## APZ42_017800, CDGSH iron-sulfur domain-containing protein 1, Daphnia magna

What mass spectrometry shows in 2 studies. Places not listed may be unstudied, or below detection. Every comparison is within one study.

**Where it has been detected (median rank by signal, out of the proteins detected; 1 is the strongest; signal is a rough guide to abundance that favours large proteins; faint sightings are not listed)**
* gut	rank 600 of 5000 (1 study)
* whole body	rank 590 of 4400 (1 study)
* whole organism	rank 510 of 2300 (1 study)